Title: HAUS5 HAUS augmin like complex subunit 5, Chlorocebus sabaeus

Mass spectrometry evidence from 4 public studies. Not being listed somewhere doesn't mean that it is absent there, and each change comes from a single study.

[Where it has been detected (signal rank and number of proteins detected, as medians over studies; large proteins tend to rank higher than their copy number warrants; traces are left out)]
• COS-7 cells: no. 3300 of 7900 (1 study)
• Vero E6 cells: no. 2900 of 5100 (2 studies, 2000 to 3900)
• Vero E6 cells (Chlorocebus sabaeus with Severe acute respiratory syndrome coronavirus 2): no. 3000 of 4400 (3 studies, 2300 to 3900)